RAF1.1 (Rubisco accumulation factor 1.1, chloroplastic), Arabidopsis thaliana

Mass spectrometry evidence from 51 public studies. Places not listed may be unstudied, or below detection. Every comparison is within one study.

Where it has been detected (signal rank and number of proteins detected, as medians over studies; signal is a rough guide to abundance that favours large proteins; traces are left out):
• rosette; #660 of 2500 (5 studies, 300 to 830)
• seedling; #820 of 3800 (21 studies, middle half 560 to 1100)
• shoot; #890 of 4400 (5 studies, 670 to 1800)
• leaf; #760 of 2600 (14 studies, middle half 650 to 1100)
• whole plant; #1400 of 4600 (5 studies, 740 to 2100)
• seedling (Arabidopsis thaliana with Actinacidiphila cocklensis); #1000 of 2400 (1 study)
• seedling (Arabidopsis thaliana with Actinacidiphila bryophytorum); #1100 of 2400 (1 study)
• leaf epidermis; #1800 of 3700 (1 study)
• leaf epidermis (Arabidopsis thaliana with Fusarium graminearum); #2000 of 3600 (1 study)

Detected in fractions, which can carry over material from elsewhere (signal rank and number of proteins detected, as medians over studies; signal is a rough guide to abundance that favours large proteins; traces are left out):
• leaf, ammonium sulfate fraction; #250 of 1300 (1 study)

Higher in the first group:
• seeds of Arabidopsis thaliana Col-0 | 48 h vs 26 h after imbibition | 8x (n=3)
• seeds of Arabidopsis thaliana accession Col-0 | imbibed (48 h) vs after-ripened seeds, monosomal fraction | 18x (n=3)
• seeds of Arabidopsis thaliana accession Cvi-0 | imbibed (48 h) vs after-ripened seeds, monosomal fraction | 2.9x (n=3)
• seedlings of Arabidopsis thaliana Col-0 | clpc1 mutant vs wild type | 2.1x (n=3)
• whole seedlings of Arabidopsis thaliana Col-0 grown 3 days in the dark | 24 h white light vs 0 h (etiolated) | 4x (n=3)
• whole seedlings of Arabidopsis thaliana Col-0 grown 3 days in the dark | 48 h white light vs 0 h (etiolated) | 5.7x (n=3)
• whole seedlings of Arabidopsis thaliana Col-0 grown 3 days in the dark | 72 h white light vs 0 h (etiolated) | 5.9x (n=3)
• whole seedlings of Arabidopsis thaliana Col-0 grown 3 days in the dark | 96 h white light vs 0 h (etiolated) | 4.9x (n=3)

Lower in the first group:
• rosette leaves of hydroponically grown Arabidopsis thaliana Col-0 plants | iron deficiency vs control | 1.8x (n=4)
• rosette leaves of hydroponically grown Arabidopsis thaliana Col-0 plants | simultaneous copper and iron deficiency vs control | 2x (n=4)
• seeds of Arabidopsis thaliana Col-0 | 72 h vs 48 h after imbibition | 2.5x (n=3)
• seeds of Arabidopsis thaliana accession Cvi-0 vs seeds of Arabidopsis thaliana accession Col-0 | Cvi-0 vs Col-0, imbibed seeds, monosomal fraction | 3.5x (n=3)
• 6-day-old Arabidopsis thaliana Col-0 seedlings | lincomycin vs untreated, in Col-0 | 11x (n=3)
• 6-day-old Arabidopsis thaliana gun1-102 mutant seedlings | lincomycin vs untreated, in gun1-102 mutant | 13x (n=3)
• whole Arabidopsis thaliana plants | var1-1 mutant vs wild type, under cold stress at 12 °C | 2x (n=3)
• Arabidopsis thaliana Col-0 plants | nitrogen starvation vs control with nitrogen | 2.1x (n=4)
• Arabidopsis thaliana plants | carbon starvation vs control with carbon, in atg5 knockout | 1.8x (n=4)
• Arabidopsis thaliana plants | nitrogen starvation vs control with nitrogen, in atg5 knockout | 3.4x (n=4)
• Arabidopsis thaliana plants | nitrogen starvation vs control with nitrogen, in atg7 knockout | 4.5x (n=4)
• Arabidopsis thaliana plants | nitrogen starvation vs control with nitrogen, in atg8 nine-gene mutant | 3.1x (n=4)